Proteins of noncancerous breast tissue adjacent to luminal A invasive lobular carcinoma (human) (rows 1–354 of 1417)

Breast tissue was collected at least 3 cm from the tumour in women with luminal A invasive lobular carcinoma (oestrogen- and progesterone-receptor positive, HER2 negative) who had no chemotherapy or radiotherapy before surgery. Lobular carcinoma typically loses E-cadherin and grows in single-file strands, unlike the more common ductal type. Frozen tissue was lysed and digested, and proteins were measured by label-free LC-MS/MS spectral counting.

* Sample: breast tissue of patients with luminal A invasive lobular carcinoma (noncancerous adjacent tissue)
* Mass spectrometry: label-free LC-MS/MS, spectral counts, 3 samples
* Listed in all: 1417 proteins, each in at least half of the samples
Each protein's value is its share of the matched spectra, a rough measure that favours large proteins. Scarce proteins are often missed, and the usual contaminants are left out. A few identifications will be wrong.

* ALB – Albumin: 5.4%
* COL6A3 – Collagen alpha-3(VI) chain: 1.8%
* COL14A1 – Collagen alpha-1(XIV) chain: 1.6%
* TF – Serotransferrin: 1.4%
* IGHG1 – Immunoglobulin heavy constant gamma 1: 1.3%
* LUM – Lumican: 1%
* FLNA – Filamin-A: 0.94%
* DCN – Decorin: 0.87%
* COL6A1 – Collagen alpha-1(VI) chain: 0.85%
* SERPINA1/SERPINA2 – Alpha-1-antitrypsin: 0.8%
* PLEC – Plectin: 0.75%
* IGKV1-5 – Immunoglobulin kappa variable 1-5: 0.64%
* A2M/PZP – Alpha-2-macroglobulin: 0.64%
* SPTAN1 – Spectrin alpha chain, non-erythrocytic 1: 0.64%
* OGN – Mimecan: 0.62%
* COL1A1 – Collagen alpha-1(I) chain: 0.62%
* COL1A2 – Collagen alpha-2(I) chain: 0.6%
* GAPDHS/GAPDH – Glyceraldehyde-3-phosphate dehydrogenase, testis-specific: 0.57%
* BGN – Biglycan: 0.57%
* POSTN – Periostin: 0.57%
* HSPG2 – Basement membrane-specific heparan sulfate proteoglycan core protein: 0.56%
* COL6A2 – Collagen alpha-2(VI) chain: 0.54%
* HSPA1A/HSPA1B – Heat shock 70 kDa protein 1A: 0.53%
* FGB – Fibrinogen beta chain: 0.5%
* APOA1 – Apolipoprotein A-I: 0.47%
* PRELP – Prolargin: 0.47%
* HPX – Hemopexin: 0.46%
* FN1 – Fibronectin: 0.45%
* MYH11 – Myosin-11: 0.43%
* IGHG2 – Immunoglobulin heavy constant gamma 2: 0.41%
* ACTN4/SPTBN4 – Alpha-actinin-4: 0.4%
* ASPN – Asporin: 0.38%
* C4A/C4B – Complement C4-A: 0.38%
* CFH/CFHR3 – Complement factor H: 0.38%
* IGHG3 – Immunoglobulin heavy constant gamma 3: 0.37%
* FGA – Fibrinogen alpha chain: 0.37%
* IGHA1 – Immunoglobulin heavy constant alpha 1: 0.37%
* TLN1 – Talin-1: 0.37%
* CP – Ceruloplasmin: 0.36%
* HSPA8 – Heat shock cognate 71 kDa protein: 0.36%
* FLNB – Filamin-B: 0.36%
* FASN – Fatty acid synthase: 0.36%
* ANXA2P2/ANXA2 – Putative annexin A2-like protein: 0.35%
* TNXB/TNXA – Tenascin-X: 0.34%
* ENO1/ENO3 – Alpha-enolase: 0.34%
* GC – Vitamin D-binding protein: 0.34%
* COL12A1 – Collagen alpha-1(XII) chain: 0.33%
* ACTA2/ACTG2 – Actin, aortic smooth muscle: 0.33%
* FGG – Fibrinogen gamma chain: 0.33%
* COL6A6/COL6A5 – Collagen alpha-6(VI) chain: 0.32%
* H2BC12/H2BC12L/H2BC5/… – Histone H2B type 1-K: 0.31%
* PKM/PKLR – Pyruvate kinase PKM: 0.3%
* HSPD1 – 60 kDa heat shock protein, mitochondrial: 0.3%
* HBB – Hemoglobin subunit beta: 0.29%
* ACTN1/ACTN2/ACTN3 – Alpha-actinin-1: 0.29%
* SPTBN1 – Spectrin beta chain, non-erythrocytic 1: 0.28%, found in 2 of 3
* SERPINC1 – Antithrombin-III: 0.28%
* HBZ/HBA1 – Hemoglobin subunit zeta: 0.28%
* VCL – Vinculin: 0.28%
* IGHM – Immunoglobulin heavy constant mu: 0.27%
* HSP90B1/HSP90B2P – Endoplasmin: 0.27%
* ANXA6 – Annexin A6: 0.27%
* HSP90AA1/HSP90AA2P/HSP90AA5P – Heat shock protein HSP 90-alpha: 0.26%
* ORM1 – Alpha-1-acid glycoprotein 1: 0.26%
* PLG/PLGLA – Plasminogen: 0.26%
* LGALS1 – Galectin-1: 0.26%
* IGHV7-4-1 – Immunoglobulin heavy variable 7-4-1: 0.25%
* TUBAL3/TUBA1B – Tubulin alpha chain-like 3: 0.25%
* IQGAP1 – Ras GTPase-activating-like protein IQGAP1: 0.25%
* IGLL5/IGLV2-11/IGLV2-8/… – Immunoglobulin lambda-like polypeptide 5: 0.25%
* FBN1/FBN2 – Fibrillin-1: 0.25%
* APOB – Apolipoprotein B-100: 0.24%
* AZGP1 – Zinc-alpha-2-glycoprotein: 0.24%
* CLTCL1/CLTC – Clathrin heavy chain 2: 0.24%
* KNG1 – Kininogen-1: 0.24%
* ATP5F1B – ATP synthase F(1) complex subunit beta, mitochondrial: 0.23%
* HSPA5 – Endoplasmic reticulum chaperone BiP: 0.23%
* PDIA3 – Protein disulfide-isomerase A3: 0.23%
* ANXA1 – Annexin A1: 0.22%
* HNRNPA2B1 – Heterogeneous nuclear ribonucleoproteins A2/B1: 0.22%
* ALDOA/ALDOB – Fructose-bisphosphate aldolase A: 0.22%
* NID1 – Nidogen-1: 0.22%
* TGFBI – Transforming growth factor-beta-induced protein ig-h3: 0.21%
* LTF – Lactotransferrin: 0.21%
* TUBB8B/TUBB/TUBB1 – Tubulin beta 8B: 0.21%
* CFB – Complement factor B: 0.21%
* APOA4 – Apolipoprotein A-IV: 0.2%
* DYNC1H1 – Cytoplasmic dynein 1 heavy chain 1: 0.2%
* APOH – Beta-2-glycoprotein 1: 0.2%
* TKT – Transketolase: 0.2%
* HNRNPU – Heterogeneous nuclear ribonucleoprotein U: 0.2%
* TPI1 – Triosephosphate isomerase: 0.2%
* LAMC1 – Laminin subunit gamma-1: 0.2%
* DPT – Dermatopontin: 0.2%
* H4C1 – Histone H4: 0.2%
* KRT8 – Keratin, type II cytoskeletal 8: 0.2%, found in 2 of 3
* ATP5F1A – ATP synthase F(1) complex subunit alpha, mitochondrial: 0.19%
* EEF1A1/EEF1A2/EEF1A1P5 – Elongation factor 1-alpha 1: 0.19%
* EEF2 – Elongation factor 2: 0.19%
* UBA1 – Ubiquitin-like modifier-activating enzyme 1: 0.19%
* F2 – Prothrombin: 0.19%
* ANXA5 – Annexin A5: 0.19%
* HSP90AB1/HSP90AB4P/HSP90AB3P – Heat shock protein HSP 90-beta: 0.19%
* TPM1 – Tropomyosin alpha-1 chain: 0.19%
* HP – Haptoglobin: 0.19%
* COL3A1 – Collagen alpha-1(III) chain: 0.18%
* MSN – Moesin: 0.18%
* PGK1 – Phosphoglycerate kinase 1: 0.18%
* AEBP1 – Adipocyte enhancer-binding protein 1: 0.18%
* IGKC – Immunoglobulin kappa constant: 0.18%
* KRT18/KRT35 – Keratin, type I cytoskeletal 18: 0.18%
* TNNC2/CALM1/CALM2/… – Troponin C, skeletal muscle: 0.18%
* H1-4/H1-3 – Histone H1.4: 0.18%
* ITIH2 – Inter-alpha-trypsin inhibitor heavy chain H2: 0.17%
* DPYSL2 – Dihydropyrimidinase-related protein 2: 0.17%
* VCP – Transitional endoplasmic reticulum ATPase: 0.17%
* PPIAL4E/PPIAL4H/PPIAL4C/… – Peptidyl-prolyl cis-trans isomerase A-like 4E: 0.17%
* EHD1 – EH domain-containing protein 1: 0.17%
* GANAB – Neutral alpha-glucosidase AB: 0.16%
* P4HB – Protein disulfide-isomerase: 0.16%
* ITIH1 – Inter-alpha-trypsin inhibitor heavy chain H1: 0.16%
* OLFML1 – Olfactomedin-like protein 1: 0.15%
* APOD – Apolipoprotein D: 0.15%
* PLIN1 – Perilipin-1: 0.15%
* YWHAE – 14-3-3 protein epsilon: 0.15%
* SERPINA3 – Alpha-1-antichymotrypsin: 0.14%
* LMNB2 – Lamin-B2: 0.14%
* KRT7 – Keratin, type II cytoskeletal 7: 0.14%
* TAGLN – Transgelin: 0.14%
* NCL – Nucleolin: 0.14%
* HRG – Histidine-rich glycoprotein: 0.14%
* LAMB2 – Laminin subunit beta-2: 0.13%, found in 2 of 3
* MDH2 – Malate dehydrogenase, mitochondrial: 0.13%
* SOD3 – Extracellular superoxide dismutase [Cu-Zn]: 0.13%
* PTBP3/PTBP1 – Polypyrimidine tract-binding protein 3: 0.13%
* NUMA1 – Nuclear mitotic apparatus protein 1: 0.13%
* MYO1C – Unconventional myosin-Ic: 0.13%
* CLU – Clusterin: 0.13%
* FBLN1 – Fibulin-1: 0.13%
* AOC2/AOC3 – Amine oxidase [copper-containing] 2: 0.13%
* CAVIN1 – Caveolae-associated protein 1: 0.13%
* A1BG – Alpha-1B-glycoprotein: 0.13%
* HNRNPA1/HNRNPA1L2 – Heterogeneous nuclear ribonucleoprotein A1: 0.13%
* LMNB1 – Lamin-B1: 0.13%
* SERPINH1 – Serpin H1: 0.13%
* GSTP1 – Glutathione S-transferase P: 0.12%
* PRDX1 – Peroxiredoxin-1: 0.12%
* SERPINF1 – Pigment epithelium-derived factor: 0.12%
* IGHG4 – Immunoglobulin heavy constant gamma 4: 0.12%
* HADHA – Trifunctional enzyme subunit alpha, mitochondrial: 0.12%
* IGLC7/IGLC6/IGLC2/… – Immunoglobulin lambda constant 7: 0.12%
* PEBP1 – Phosphatidylethanolamine-binding protein 1: 0.12%
* XRCC6 – X-ray repair cross-complementing protein 6: 0.12%
* DHX9 – ATP-dependent RNA helicase A: 0.12%
* ITIH4 – Inter-alpha-trypsin inhibitor heavy chain H4: 0.12%
* AHSG – Alpha-2-HS-glycoprotein: 0.12%
* PPIB – Peptidyl-prolyl cis-trans isomerase B: 0.12%
* HSPA9 – Stress-70 protein, mitochondrial: 0.12%
* SERPING1 – Plasma protease C1 inhibitor: 0.12%
* HNRNPK – Heterogeneous nuclear ribonucleoprotein K: 0.11%
* OLFML3 – Olfactomedin-like protein 3: 0.11%
* HNRNPM – Heterogeneous nuclear ribonucleoprotein M: 0.11%
* GLUD1/GLUD2 – Glutamate dehydrogenase 1, mitochondrial: 0.11%
* PRKDC – DNA-dependent protein kinase catalytic subunit: 0.11%, found in 2 of 3
* NID2 – Nidogen-2: 0.11%
* PCOLCE – Procollagen C-endopeptidase enhancer 1: 0.11%
* SERPIND1 – Heparin cofactor 2: 0.11%
* VCAN – Versican core protein: 0.11%
* HNRNPR – Heterogeneous nuclear ribonucleoprotein R: 0.11%
* KRT19 – Keratin, type I cytoskeletal 19: 0.11%, found in 2 of 3
* LAMA4 – Laminin subunit alpha-4: 0.11%
* HNRNPA3 – Heterogeneous nuclear ribonucleoprotein A3: 0.11%
* WDR1 – WD repeat-containing protein 1: 0.1%
* NPM1 – Nucleophosmin: 0.1%
* MYL6B/MYL6 – Myosin light chain 6B: 0.1%
* GPI – Glucose-6-phosphate isomerase: 0.1%
* DSP – Desmoplakin: 0.1%
* LRG1 – Leucine-rich alpha-2-glycoprotein: 0.1%
* AFM – Afamin: 0.1%
* LGALS3 – Galectin-3: 0.1%
* XRCC5 – X-ray repair cross-complementing protein 5: 0.1%, found in 2 of 3
* LDHA/LDHC/LDHAL6A – L-lactate dehydrogenase A chain: 0.1%
* SELENBP1 – Methanethiol oxidase: 0.1%
* PRDX6 – Peroxiredoxin-6: 0.1%
* CNDP2 – Cytosolic non-specific dipeptidase: 0.1%
* TTR – Transthyretin: 0.1%
* MYH10 – Myosin-10: 0.1%
* HSPB1 – Heat shock protein beta-1: 0.1%
* GDI2 – Rab GDP dissociation inhibitor beta: 0.099%
* PARK7 – Parkinson disease protein 7: 0.099%
* VTN – Vitronectin: 0.099%
* HP1BP3 – Heterochromatin protein 1-binding protein 3: 0.099%
* C9 – Complement component C9: 0.099%
* RPL3/RPL3L – Large ribosomal subunit protein uL3: 0.098%
* RACK1 – Small ribosomal subunit protein RACK1: 0.098%
* CMA1 – Chymase: 0.097%
* CANX – Calnexin: 0.097%
* CCT2 – T-complex protein 1 subunit beta: 0.096%
* EIF5A/EIF5AL1/EIF5A2 – Eukaryotic translation initiation factor 5A-1: 0.096%
* CALR – Calreticulin: 0.096%
* CFL1 – Cofilin-1: 0.095%
* PYGB/PYGM – Glycogen phosphorylase, brain form: 0.095%, found in 2 of 3
* ACADVL – Very long-chain specific acyl-CoA dehydrogenase, mitochondrial: 0.094%
* PDIA4 – Protein disulfide-isomerase A4: 0.094%
* CTSG – Cathepsin G: 0.094%
* ORM2 – Alpha-1-acid glycoprotein 2: 0.092%
* ALDH1A1 – Aldehyde dehydrogenase 1A1: 0.091%, found in 2 of 3
* SFRP1 – Secreted frizzled-related protein 1: 0.091%
* JCHAIN – Immunoglobulin J chain: 0.091%
* TPM4/CCDC57 – Tropomyosin alpha-4 chain: 0.09%
* HNRNPL – Heterogeneous nuclear ribonucleoprotein L: 0.089%, found in 2 of 3
* MECP2 – Methyl-CpG-binding protein 2: 0.089%
* ILF3/STRBP – Interleukin enhancer-binding factor 3: 0.088%
* LCP1 – Plastin-2: 0.088%
* TXNDC5 – Thioredoxin domain-containing protein 5: 0.087%
* ABI3BP – Target of Nesh-SH3: 0.086%
* TPM2 – Tropomyosin beta chain: 0.086%
* ADH1B/ADH1C/ADH1A – All-trans-retinol dehydrogenase [NAD(+)] ADH1B: 0.085%
* COL18A1 – Collagen alpha-1(XVIII) chain: 0.085%
* COL15A1 – Collagen alpha-1(XV) chain: 0.084%
* RPL10A – Large ribosomal subunit protein uL1: 0.084%
* CNN1 – Calponin-1: 0.084%
* H3C1/H3-3A/H3-4/… – Histone H3.1: 0.084%
* PLIN4 – Perilipin-4: 0.082%
* ALDH9A1 – 4-trimethylaminobutyraldehyde dehydrogenase: 0.082%
* TUFM – Elongation factor Tu, mitochondrial: 0.082%
* PRDX2 – Peroxiredoxin-2: 0.081%
* MYL9 – Myosin regulatory light polypeptide 9: 0.081%
* IGKV4-1 – Immunoglobulin kappa variable 4-1: 0.081%
* HNRNPCL2/HNRNPCL3/HNRNPCL1/… – Heterogeneous nuclear ribonucleoprotein C-like 2: 0.081%
* HNRNPD – Heterogeneous nuclear ribonucleoprotein D0: 0.081%
* LDHB – L-lactate dehydrogenase B chain: 0.08%
* MACROH2A1 – Core histone macro-H2A.1: 0.08%
* SFPQ – Splicing factor, proline- and glutamine-rich: 0.079%
* LAMB1 – Laminin subunit beta-1: 0.079%
* APOE – Apolipoprotein E: 0.078%
* H2AC11/H2AC7/H2AC20/… – Histone H2A type 1: 0.078%
* ANXA4 – Annexin A4: 0.077%
* RPS19 – Small ribosomal subunit protein eS19: 0.076%
* PGAM2/PGAM1/PGAM4 – Phosphoglycerate mutase 2: 0.076%
* CSRP1 – Cysteine and glycine-rich protein 1: 0.076%
* S100A10 – Protein S100-A10: 0.076%
* HBD/HBE1 – Hemoglobin subunit delta: 0.076%
* DBI – Acyl-CoA-binding protein: 0.076%
* TAGLN2 – Transgelin-2: 0.076%
* SEPTIN2 – Septin-2: 0.075%
* TCP1 – T-complex protein 1 subunit alpha: 0.073%
* APOA2 – Apolipoprotein A-II: 0.073%
* STIP1 – Stress-induced-phosphoprotein 1: 0.073%
* CPA3 – Mast cell carboxypeptidase A: 0.072%
* SEPTIN7/SEPTIN14 – Septin-7: 0.072%
* HNRNPH1 – Heterogeneous nuclear ribonucleoprotein H: 0.071%
* ANXA3 – Annexin A3: 0.071%
* HMGB1P1/HMGB1/SP100 – High mobility group protein B1-like 1: 0.071%
* CAPN1 – Calpain-1 catalytic subunit: 0.07%
* CLEC3B – Tetranectin: 0.07%
* DPYS/DPYSL3 – Dihydropyrimidinase: 0.07%, found in 2 of 3
* CA1 – Carbonic anhydrase 1: 0.07%
* CAT – Catalase: 0.07%
* CCT6A/CCT6B – T-complex protein 1 subunit zeta: 0.069%
* VAT1 – Synaptic vesicle membrane protein VAT-1 homolog: 0.069%
* ACO2 – Aconitate hydratase, mitochondrial: 0.069%
* ADH5 – Alcohol dehydrogenase class-3: 0.069%
* SRI – Sorcin: 0.069%
* HADHB – Trifunctional enzyme subunit beta, mitochondrial: 0.069%
* IDH2 – Isocitrate dehydrogenase [NADP], mitochondrial: 0.068%
* RPS3A – Small ribosomal subunit protein eS1: 0.068%
* MYL12B/MYL12A – Myosin regulatory light chain 12B: 0.068%
* SND1 – Staphylococcal nuclease domain-containing protein 1: 0.067%, found in 2 of 3
* MYLK – Myosin light chain kinase, smooth muscle: 0.067%
* COL5A2/COL28A1 – Collagen alpha-2(V) chain: 0.067%
* PRSS29P/HPN/TPSB2/… – Putative serine protease 29: 0.067%, found in 2 of 3
* RPL7A – Large ribosomal subunit protein eL8: 0.066%
* H1-0 – Histone H1.0: 0.066%
* PDCD6IP – Programmed cell death 6-interacting protein: 0.066%, found in 2 of 3
* LRP1 – Prolow-density lipoprotein receptor-related protein 1: 0.065%
* PMP2/FABP4 – Myelin P2 protein: 0.065%
* LAMA5 – Laminin subunit alpha-5: 0.064%
* SRSF1 – Serine/arginine-rich splicing factor 1: 0.064%
* C1S – Complement C1s subcomponent: 0.064%
* TALDO1 – Transaldolase: 0.064%
* PRKCSH – Glucosidase 2 subunit beta: 0.063%
* TNC – Tenascin: 0.063%
* C4BPA – C4b-binding protein alpha chain: 0.063%
* PRDX3 – Thioredoxin-dependent peroxide reductase, mitochondrial: 0.063%
* F13A1 – Coagulation factor XIII A chain: 0.063%
* RNH1 – Ribonuclease inhibitor: 0.063%
* CTSD – Cathepsin D: 0.063%
* LPP – Lipoma-preferred partner: 0.063%
* GNB3/GNB1/GNB2/… – Guanine nucleotide-binding protein G(I)/G(S)/G(T) subunit beta-3: 0.063%
* KERA – Keratocan: 0.063%, found in 2 of 3
* EPB41L2 – Band 4.1-like protein 2: 0.062%
* PGLYRP2 – N-acetylmuramoyl-L-alanine amidase: 0.062%
* RPS3 – Small ribosomal subunit protein uS3: 0.061%
* PFN1 – Profilin-1: 0.061%
* FSCN1 – Fascin: 0.061%
* MMP2 – 72 kDa type IV collagenase: 0.061%
* DDX3X/DDX3Y – ATP-dependent RNA helicase DDX3X: 0.061%
* C1R – Complement C1r subcomponent: 0.06%
* ALDH2 – Aldehyde dehydrogenase, mitochondrial: 0.06%
* EEF1G – Elongation factor 1-gamma: 0.06%
* IGHV3-21/IGHV3-43/IGHV3-20/… – Immunoglobulin heavy variable 3-21: 0.06%
* YWHAZ – 14-3-3 protein zeta/delta: 0.059%, found in 2 of 3
* PIGR – Polymeric immunoglobulin receptor: 0.059%, found in 2 of 3
* CALD1 – Caldesmon: 0.059%, found in 2 of 3
* TNS1 – Tensin-1: 0.059%
* APCS – Serum amyloid P-component: 0.059%
* AMBP – Protein AMBP: 0.059%
* NONO – Non-POU domain-containing octamer-binding protein: 0.059%
* TRIM28 – Transcription intermediary factor 1-beta: 0.058%, found in 2 of 3
* EPHX1 – Epoxide hydrolase 1: 0.058%
* C6 – Complement component C6: 0.058%
* CAVIN2 – Caveolae-associated protein 2: 0.058%
* RRBP1 – Ribosome-binding protein 1: 0.058%
* RPL13 – Large ribosomal subunit protein eL13: 0.058%
* AP2B1 – AP-2 complex subunit beta: 0.058%
* FMOD – Fibromodulin: 0.058%, found in 2 of 3
* PGM1 – Phosphoglucomutase-1: 0.058%
* IDH1 – Isocitrate dehydrogenase [NADP] cytoplasmic: 0.057%
* RPL6 – Large ribosomal subunit protein eL6: 0.057%
* PA2G4 – Proliferation-associated protein 2G4: 0.057%
* SH3BGRL – Adapter SH3BGRL: 0.057%
* UQCRC2 – Cytochrome b-c1 complex subunit 2, mitochondrial: 0.057%
* SDHA – Succinate dehydrogenase [ubiquinone] flavoprotein subunit, mitochondrial: 0.057%
* AGT – Angiotensinogen: 0.057%
* THBS1 – Thrombospondin-1: 0.057%
* RPS4Y1/RPS4X/RPS4Y2 – Small ribosomal subunit protein eS4, Y isoform 1: 0.056%, found in 2 of 3
* JUP – Junction plakoglobin: 0.056%, found in 2 of 3
* COL4A2 – Collagen alpha-2(IV) chain: 0.056%
* RPL4 – Large ribosomal subunit protein uL4: 0.055%
* RPS8 – Small ribosomal subunit protein eS8: 0.055%
* CAVIN3 – Caveolae-associated protein 3: 0.055%
* ATP1A1/ATP1A3/ATP4A/… – Sodium/potassium-transporting ATPase subunit alpha-1: 0.055%, found in 2 of 3
* ALDH7A1 – Alpha-aminoadipic semialdehyde dehydrogenase: 0.054%
* RAB7A – Ras-related protein Rab-7a: 0.054%
* CAPG – Macrophage-capping protein: 0.054%
* PCYOX1 – Prenylcysteine oxidase 1: 0.054%
* PDIA6 – Protein disulfide-isomerase A6: 0.054%
* PHB1 – Prohibitin 1: 0.054%
* PRDX5 – Peroxiredoxin-5, mitochondrial: 0.054%
* BLVRB – Flavin reductase (NADPH): 0.053%
* NME2P1/NME2 – Putative nucleoside diphosphate kinase: 0.053%
* CTNNB1 – Catenin beta-1: 0.053%
* SERPINF2 – Alpha-2-antiplasmin: 0.053%
* COL11A1/COL5A1 – Collagen alpha-1(XI) chain: 0.053%, found in 2 of 3
* TINAGL1 – Tubulointerstitial nephritis antigen-like: 0.052%
* H1-10 – Histone H1.10: 0.052%
* HNRNPUL2 – Heterogeneous nuclear ribonucleoprotein U-like protein 2: 0.052%
* C5 – Complement C5: 0.052%
* RPL5 – Large ribosomal subunit protein uL18: 0.052%
* IGHV3-74/IGHV3-66/IGHV3-23/… – Immunoglobulin heavy variable 3-74: 0.052%
* KPNB1 – Importin subunit beta-1: 0.052%
* PABPC1/PABPC3 – Polyadenylate-binding protein 1: 0.051%
* CFI – Complement factor I: 0.051%

Collagens, decorin, lumican, biglycan, asporin and periostin reflect the fibrous stroma. Albumin, transferrin, immunoglobulins, alpha-1-antitrypsin and other plasma proteins come from blood within the tissue. Fatty acid synthase and alcohol dehydrogenase 1B are consistent with the adipose tissue that makes up much of the normal breast.